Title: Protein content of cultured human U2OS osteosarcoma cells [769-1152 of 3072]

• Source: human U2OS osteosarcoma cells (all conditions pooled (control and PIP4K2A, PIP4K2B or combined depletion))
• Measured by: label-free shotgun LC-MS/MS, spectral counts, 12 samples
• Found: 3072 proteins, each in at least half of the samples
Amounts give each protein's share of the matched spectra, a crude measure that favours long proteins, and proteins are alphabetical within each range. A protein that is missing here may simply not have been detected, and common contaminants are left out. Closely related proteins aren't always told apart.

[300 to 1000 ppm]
gene name	protein
ACAT1	Acetyl-CoA acetyltransferase, mitochondrial
ACTL6A	Actin-like protein 6A
ADSS2	Adenylosuccinate synthetase isozyme 2
AIFM1	Apoptosis-inducing factor 1, mitochondrial
AKR1A1	Aldo-keto reductase family 1 member A1
ANXA11	Annexin A11
ANXA4	Annexin A4
AP1G1	AP-1 complex subunit gamma-1
ATAD3A	ATPase family AAA domain-containing protein 3A
ATP5PD	ATP synthase peripheral stalk subunit d, mitochondrial
BCAP31	B-cell receptor-associated protein 31
BLVRA	Biliverdin reductase A
CBX3	Chromobox protein homolog 3
CDK6	Cyclin-dependent kinase 6
CNN2	Calponin-2
CRKL	Crk-like protein
CTSB	Cathepsin B
CYCS	Cytochrome c
DEK	Protein DEK
DKC1	H/ACA ribonucleoprotein complex subunit DKC1
DLST	Dihydrolipoyllysine-residue succinyltransferase component of 2-oxoglutarate dehydrogenase complex, mitochondrial
DNAJB1	DnaJ homolog subfamily B member 1
DNMT1	DNA (cytosine-5)-methyltransferase 1
DPP3	Dipeptidyl peptidase 3
DUSP3	Dual specificity protein phosphatase 3
DUT	Deoxyuridine 5'-triphosphate nucleotidohydrolase, mitochondrial
EBNA1BP2	Probable rRNA-processing protein EBP2
EDC4	Enhancer of mRNA-decapping protein 4
EHD4	EH domain-containing protein 4
EIF2S3	Eukaryotic translation initiation factor 2 subunit 3
EIF4B	Eukaryotic translation initiation factor 4B
EIF5	Eukaryotic translation initiation factor 5
EMC1	ER membrane protein complex subunit 1
ENO2	Gamma-enolase
ERLIN2	Erlin-2
ERP44	Endoplasmic reticulum resident protein 44
FTSJ3	pre-rRNA 2'-O-ribose RNA methyltransferase FTSJ3
GBE1	1,4-alpha-glucan-branching enzyme
GEMIN5	Gem-associated protein 5
GPD2	Glycerol-3-phosphate dehydrogenase, mitochondrial
GPS1	COP9 signalosome complex subunit 1
HACD3	Very-long-chain (3R)-3-hydroxyacyl-CoA dehydratase 3
HMOX2	Heme oxygenase 2
HSD17B4	Peroxisomal multifunctional enzyme type 2
IARS2	Isoleucine--tRNA ligase, mitochondrial
IDH3A	Isocitrate dehydrogenase [NAD] subunit alpha, mitochondrial
ILK	Scaffold protein ILK
JPT1	Jupiter microtubule associated homolog 1
KIF2C	Kinesin-like protein KIF2C
KPNA6	Importin subunit alpha-7
LMAN2	Vesicular integral-membrane protein VIP36
MAGOH	Protein mago nashi homolog
MANF	Mesencephalic astrocyte-derived neurotrophic factor
MCTS1	Malignant T-cell-amplified sequence 1
MTHFD2	Bifunctional methylenetetrahydrofolate dehydrogenase/cyclohydrolase, mitochondrial
NAE1	NEDD8-activating enzyme E1 regulatory subunit
NANS	N-acetylneuraminate-9-phosphate synthase
NAP1L4	Nucleosome assembly protein 1-like 4
NLN	Neurolysin, mitochondrial
NMT1	Glycylpeptide N-tetradecanoyltransferase 1
NOMO1	BOS complex subunit NOMO1
NSDHL	Sterol-4-alpha-carboxylate 3-dehydrogenase, decarboxylating
NUP160	Nuclear pore complex protein Nup160
NUP98	Nuclear pore complex protein Nup98-Nup96
OGDH	2-oxoglutarate dehydrogenase complex component E1
OXCT1	Succinyl-CoA:3-ketoacid coenzyme A transferase 1, mitochondrial
P4HA1	Prolyl 4-hydroxylase subunit alpha-1
PACSIN2	Protein kinase C and casein kinase substrate in neurons protein 2
PAFAH1B3	Platelet-activating factor acetylhydrolase IB subunit alpha1
PAK2	Serine/threonine-protein kinase PAK 2
PDHA1	Pyruvate dehydrogenase E1 component subunit alpha, somatic form, mitochondrial
PDLIM4	PDZ and LIM domain protein 4
PELP1	Proline-, glutamic acid- and leucine-rich protein 1
PEPD	Xaa-Pro dipeptidase
PFDN5	Prefoldin subunit 5
PGAM5	Serine/threonine-protein phosphatase PGAM5, mitochondrial
POLR2B	DNA-directed RNA polymerase II subunit RPB2
POR	NADPH--cytochrome P450 reductase
PPME1	Protein phosphatase methylesterase 1
PPP1R7	Protein phosphatase 1 regulatory subunit 7
PRDX2	Peroxiredoxin-2
PRPF40A	Pre-mRNA-processing factor 40 homolog A
PRRC2C	Protein PRRC2C
PSAP	Prosaposin
PSMB5	Proteasome subunit beta type-5
PSMD14	26S proteasome non-ATPase regulatory subunit 14
PUS7	Pseudouridylate synthase 7 homolog
RAB5C	Ras-related protein Rab-5C
RAC1	Ras-related C3 botulinum toxin substrate 1
RALY	RNA-binding protein Raly
RBM12	RNA-binding protein 12
REXO2	Oligoribonuclease, mitochondrial
RNMT	mRNA cap guanine-N(7) methyltransferase
RPL10	Large ribosomal subunit protein uL16
RPL11	Large ribosomal subunit protein uL5
RPL23	Large ribosomal subunit protein uL14
RPS20	Small ribosomal subunit protein uS10
SDHA	Succinate dehydrogenase [ubiquinone] flavoprotein subunit, mitochondrial
SEC23A	Protein transport protein Sec23A
SERBP1	SERPINE1 mRNA-binding protein 1
SH3KBP1	SH3 domain-containing kinase-binding protein 1
SLC25A3	Solute carrier family 25 member 3
SMARCC1	SWI/SNF complex subunit SMARCC1
SNRPA	U1 small nuclear ribonucleoprotein A
SNX1	Sorting nexin-1
SRM	Spermidine synthase
SRPRB	Signal recognition particle receptor subunit beta
SRRT	Serrate RNA effector molecule homolog
SRSF2	Serine/arginine-rich splicing factor 2
SRSF7	Serine/arginine-rich splicing factor 7
SSBP1	Single-stranded DNA-binding protein, mitochondrial
SUGT1	Protein SGT1 homolog
TBL3	Transducin beta-like protein 3
TCERG1	Transcription elongation regulator 1
TJP1	Tight junction protein 1
TK1	Thymidine kinase, cytosolic
TMEM43	Transmembrane protein 43
TMOD3	Tropomodulin-3
TMSB4X	Thymosin beta-4
TOMM22	Mitochondrial import receptor subunit TOM22 homolog
TOMM40	Mitochondrial import receptor subunit TOM40 homolog
TP53I3	Quinone oxidoreductase PIG3
TPT1	Translationally-controlled tumor protein
TSN	Translin
TSR1	Pre-rRNA-processing protein TSR1 homolog
TXN	Thioredoxin
UBA6	Ubiquitin-like modifier-activating enzyme 6
UBE2V2	Ubiquitin-conjugating enzyme E2 variant 2
UFD1	Ubiquitin recognition factor in ER-associated degradation protein 1
UQCRFS1	Cytochrome b-c1 complex subunit Rieske, mitochondrial
USP10	Ubiquitin carboxyl-terminal hydrolase 10

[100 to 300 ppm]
gene name	description
AATF	Protein AATF
ABCF2	ATP-binding cassette sub-family F member 2
ACAA2	3-ketoacyl-CoA thiolase, mitochondrial
ACADM	Medium-chain specific acyl-CoA dehydrogenase, mitochondrial
ACIN1	Apoptotic chromatin condensation inducer in the nucleus
ACOT9	Acyl-coenzyme A thioesterase 9, mitochondrial
AIMP2	Aminoacyl tRNA synthase complex-interacting multifunctional protein 2
ALCAM	CD166 antigen
ANP32B	Acidic leucine-rich nuclear phosphoprotein 32 family member B
ANP32E	Acidic leucine-rich nuclear phosphoprotein 32 family member E
AP3B1	AP-3 complex subunit beta-1
APRT	Adenine phosphoribosyltransferase
ARF4	ADP-ribosylation factor 4
ARHGAP1	Rho GTPase-activating protein 1
ARHGEF2	Rho guanine nucleotide exchange factor 2
ASPH	Aspartyl/asparaginyl beta-hydroxylase
ATP5F1C	ATP synthase F(1) complex subunit gamma, mitochondrial
ATP6V1C1	V-type proton ATPase subunit C 1
ATP6V1H	V-type proton ATPase subunit H
ATXN10	Ataxin-10
ATXN2L	Ataxin-2-like protein
BAG6	Large proline-rich protein BAG6
BANF1	Barrier-to-autointegration factor
BAZ1B	Tyrosine-protein kinase BAZ1B
BCLAF1	Bcl-2-associated transcription factor 1
BRIX1	Ribosome biogenesis protein BRX1 homolog
BZW2	eIF5-mimic protein 1
CAMK2D	Calcium/calmodulin-dependent protein kinase type II subunit delta
CAPG	Macrophage-capping protein
CARHSP1	Calcium-regulated heat-stable protein 1
CCAR1	Cell division cycle and apoptosis regulator protein 1
CD2AP	CD2-associated protein
CDC42	Cell division control protein 42 homolog
CFL2	Cofilin-2
CLASP1	CLIP-associating protein 1
CMTR1	Cap-specific mRNA (nucleoside-2'-O-)-methyltransferase 1
COLGALT1	Procollagen galactosyltransferase 1
COPS2	COP9 signalosome complex subunit 2
COPS3	COP9 signalosome complex subunit 3
CORO1B	Coronin-1B
CPA4	Carboxypeptidase A4
CRYZ	Quinone oxidoreductase
CSNK2A2	Casein kinase II subunit alpha'
CSTB	Cystatin-B
CSTF3	Cleavage stimulation factor subunit 3
CTNNBL1	Beta-catenin-like protein 1
CUTA	Protein CutA
DAP3	Small ribosomal subunit protein mS29
DDX50	ATP-dependent RNA helicase DDX50
DIABLO	Diablo IAP-binding mitochondrial protein
DNAJC7	DnaJ homolog subfamily C member 7
DNM2	Dynamin-2
DYNC1I2	Cytoplasmic dynein 1 intermediate chain 2
DYNLL2	Dynein light chain 2, cytoplasmic
EEA1	Early endosome antigen 1
EIF2B2	Translation initiation factor eIF2B subunit beta
EIF4E	Eukaryotic translation initiation factor 4E
EIF4H	Eukaryotic translation initiation factor 4H
ELAC2	Zinc phosphodiesterase ELAC protein 2
ELOC	Elongin-C
ELP1	Elongator complex protein 1
EMD	Emerin
ENAH	Protein enabled homolog
EPB41L3	Band 4.1-like protein 3
EPHA2	Ephrin type-A receptor 2
ERAP1	Endoplasmic reticulum aminopeptidase 1
ETFB	Electron transfer flavoprotein subunit beta
EWSR1	RNA-binding protein EWS
EXOSC10	Exosome complex component 10
FAH	Fumarylacetoacetase
FAM50A	Protein FAM50A
FAM98B	Protein FAM98B
G3BP2	Ras GTPase-activating protein-binding protein 2
GALNT2	Polypeptide N-acetylgalactosaminyltransferase 2
GBF1	Golgi-specific brefeldin A-resistance guanine nucleotide exchange factor 1
GET3	ATPase GET3
GFUS	GDP-L-fucose synthase
GLOD4	Glyoxalase domain-containing protein 4
GNAI2	Guanine nucleotide-binding protein G(i) subunit alpha-2
GNB2	Guanine nucleotide-binding protein G(I)/G(S)/G(T) subunit beta-2
GNL1	Guanine nucleotide-binding protein-like 1
GNL3	Guanine nucleotide-binding protein-like 3
GNPDA1	Glucosamine-6-phosphate deaminase 1
GSDME	Gasdermin-E
H3-3A	Histone H3.3
HDAC1	Histone deacetylase 1
HDAC2	Histone deacetylase 2
HIBADH	3-hydroxyisobutyrate dehydrogenase, mitochondrial
HNRNPA0	Heterogeneous nuclear ribonucleoprotein A0
HP1BP3	Heterochromatin protein 1-binding protein 3
HPRT1	Hypoxanthine-guanine phosphoribosyltransferase
HSDL2	Hydroxysteroid dehydrogenase-like protein 2
IDH3B	Isocitrate dehydrogenase [NAD] subunit beta, mitochondrial
IMPA1	Inositol monophosphatase 1
ITGA3	Integrin alpha-3
JPT2	Jupiter microtubule associated homolog 2
KDM1A	Lysine-specific histone demethylase 1A
KIF4A	Chromosome-associated kinesin KIF4A
LETM1	Mitochondrial proton/calcium exchanger protein
LIG1	DNA ligase 1
LRRC47	Leucine-rich repeat-containing protein 47
MAGEC1	Melanoma-associated antigen C1
MAT2B	Methionine adenosyltransferase 2 subunit beta
ME2	NAD-dependent malic enzyme, mitochondrial
MEMO1	Protein MEMO1
MRPS22	Small ribosomal subunit protein mS22
MRPS9	Small ribosomal subunit protein uS9m
MTAP	S-methyl-5'-thioadenosine phosphorylase
MTCH2	Mitochondrial carrier homolog 2
MYG1	MYG1 exonuclease
MYO1B	Unconventional myosin-Ib
NAA10	N-alpha-acetyltransferase 10
NAGK	N-acetyl-D-glucosamine kinase
NAPG	Gamma-soluble NSF attachment protein
NAXE	NAD(P)H-hydrate epimerase
NCAPG	Condensin complex subunit 3
NDC80	Kinetochore protein NDC80 homolog
NDUFA9	NADH dehydrogenase [ubiquinone] 1 alpha subcomplex subunit 9, mitochondrial
NHERF1	Na(+)/H(+) exchange regulatory cofactor NHE-RF1
NIFK	MKI67 FHA domain-interacting nucleolar phosphoprotein
NIPSNAP1	Protein NipSnap homolog 1
NOC2L	Nucleolar complex protein 2 homolog
NOC3L	Nucleolar complex protein 3 homolog
NOL11	Nucleolar protein 11
NOP2	28S rRNA (cytosine(4447)-C(5))-methyltransferase
NPC2	NPC intracellular cholesterol transporter 2
NRDC	Nardilysin
NSF	Vesicle-fusing ATPase
NUP133	Nuclear pore complex protein Nup133
NUP50	Nuclear pore complex protein Nup50
NUP54	Nucleoporin p54
NUP85	Nuclear pore complex protein Nup85
NUTF2	Nuclear transport factor 2
OSBP	Oxysterol-binding protein 1
P3H1	Prolyl 3-hydroxylase 1
P4HA2	Prolyl 4-hydroxylase subunit alpha-2
PAIP1	Polyadenylate-binding protein-interacting protein 1
PALM2AKAP2	PALM2-AKAP2 fusion protein
PDCL3	Phosducin-like protein 3
PDS5A	Sister chromatid cohesion protein PDS5 homolog A
PDXK	Pyridoxal kinase
PFDN1	Prefoldin subunit 1
PFDN2	Prefoldin subunit 2
PLOD1	Procollagen-lysine,2-oxoglutarate 5-dioxygenase 1
PLPBP	Pyridoxal phosphate homeostasis protein
PMPCB	Mitochondrial-processing peptidase subunit beta
POFUT1	GDP-fucose protein O-fucosyltransferase 1
POLD1	DNA polymerase delta catalytic subunit
PPAT	Amidophosphoribosyltransferase
PPIF	Peptidyl-prolyl cis-trans isomerase F, mitochondrial
PPP1R13L	RelA-associated inhibitor
PPP2R2A	Serine/threonine-protein phosphatase 2A 55 kDa regulatory subunit B alpha isoform
PREP	Prolyl endopeptidase
PRPF6	Pre-mRNA-processing factor 6
PRPSAP1	Phosphoribosyl pyrophosphate synthase-associated protein 1
PSAT1	Phosphoserine aminotransferase
PSMB2	Proteasome subunit beta type-2
PSMB4	Proteasome subunit beta type-4
PSMD5	26S proteasome non-ATPase regulatory subunit 5
PSPC1	Paraspeckle component 1
PTGES2	Prostaglandin E synthase 2
PTK2	Focal adhesion kinase 1
PTMA	Prothymosin alpha
PTPN1	Tyrosine-protein phosphatase non-receptor type 1
RAB18	Ras-related protein Rab-18
RBM4	RNA-binding protein 4
RBMX	RNA-binding motif protein, X chromosome
RBP1	Retinol-binding protein 1
RCN2	Reticulocalbin-2
RFC1	Replication factor C subunit 1
RFC2	Replication factor C subunit 2
RFC4	Replication factor C subunit 4
RMDN1	Regulator of microtubule dynamics protein 1
RNPS1	RNA-binding protein with serine-rich domain 1
ROCK2	Rho-associated protein kinase 2
RPL14	Large ribosomal subunit protein eL14
RPL22	Large ribosomal subunit protein eL22
RPL24	Large ribosomal subunit protein eL24
RPL26L1	Ribosomal protein uL24-like
RPL27A	Large ribosomal subunit protein uL15
RPL28	Large ribosomal subunit protein eL28
RPL30	Large ribosomal subunit protein eL30
RPL31	Large ribosomal subunit protein eL31
RPL35	Large ribosomal subunit protein uL29
RPL35A	Large ribosomal subunit protein eL33
RPRD1B	Regulation of nuclear pre-mRNA domain-containing protein 1B
RPS15	Small ribosomal subunit protein uS19
RPS25	Small ribosomal subunit protein eS25
RPS27	Small ribosomal subunit protein eS27
S100A11	Protein S100-A11
SAE1	SUMO-activating enzyme subunit 1
SAR1A	Small COPII coat GTPase SAR1A
SART1	U4/U6.U5 tri-snRNP-associated protein 1
SCP2	Sterol carrier protein 2
SEC13	Protein SEC13 homolog
SEC23B	Protein transport protein Sec23B
SEC61A1	Protein transport protein Sec61 subunit alpha isoform 1
SEH1L	Nucleoporin SEH1
SEPHS1	Selenide, water dikinase 1
SF3A2	Splicing factor 3A subunit 2
SF3A3	Splicing factor 3A subunit 3
SMC1A	Structural maintenance of chromosomes protein 1A
SMS	Spermine synthase
SNRPA1	U2 small nuclear ribonucleoprotein A'
SNRPB	Small nuclear ribonucleoprotein-associated proteins B and B'
SNRPD1	Small nuclear ribonucleoprotein Sm D1
SNW1	SNW domain-containing protein 1
SNX6	Sorting nexin-6
SNX8	Sorting nexin-8
SON	Protein SON
SPCS2	Signal peptidase complex subunit 2
SRPRA	Signal recognition particle receptor subunit alpha
SRRM1	Serine/arginine repetitive matrix protein 1
SRSF9	Serine/arginine-rich splicing factor 9
SSR1	Translocon-associated protein subunit alpha
STAM	Signal transducing adapter molecule 1
STT3A	Dolichyl-diphosphooligosaccharide--protein glycosyltransferase subunit STT3A
SUCLG2	Succinate--CoA ligase [GDP-forming] subunit beta, mitochondrial
SYMPK	Symplekin
TCEA1	Transcription elongation factor A protein 1
TCOF1	Treacle protein
TIAL1	Nucleolysin TIAR
TIGAR	Fructose-2,6-bisphosphatase TIGAR
TMED10	Transmembrane emp24 domain-containing protein 10
TMSB10	Thymosin beta-10
TMX1	Thioredoxin-related transmembrane protein 1
TNKS1BP1	182 kDa tankyrase-1-binding protein
TOM1	Target of Myb1 membrane trafficking protein
TPD52	Tumor protein D52
TPM1	Tropomyosin alpha-1 chain
TPP2	Tripeptidyl-peptidase 2
TRA2B	Transformer-2 protein homolog beta
TRIM25	E3 ubiquitin/ISG15 ligase TRIM25
TRIP12	E3 ubiquitin-protein ligase TRIP12
TUBA1A	Tubulin alpha-1A chain
TUBA1C	Tubulin alpha-1C chain
TXNDC12	Thioredoxin domain-containing protein 12
U2AF1	Splicing factor U2AF 35 kDa subunit
UBE2N	Ubiquitin-conjugating enzyme E2 N
UBLCP1	Ubiquitin-like domain-containing CTD phosphatase 1
UROD	Uroporphyrinogen decarboxylase
USP39	Ubiquitin carboxyl-terminal hydrolase 39
VAPB	Vesicle-associated membrane protein-associated protein B/C
VDAC3	Non-selective voltage-gated ion channel VDAC3
VPS26A	Vacuolar protein sorting-associated protein 26A
VTA1	Vacuolar protein sorting-associated protein VTA1 homolog
WBP11	WW domain-binding protein 11
WDR12	Ribosome biogenesis protein WDR12
XPNPEP1	Xaa-Pro aminopeptidase 1
YTHDF1	YTH domain-containing family protein 1
YWHAG	14-3-3 protein gamma
ZFR	Zinc finger RNA-binding protein
ZNF185	Zinc finger protein 185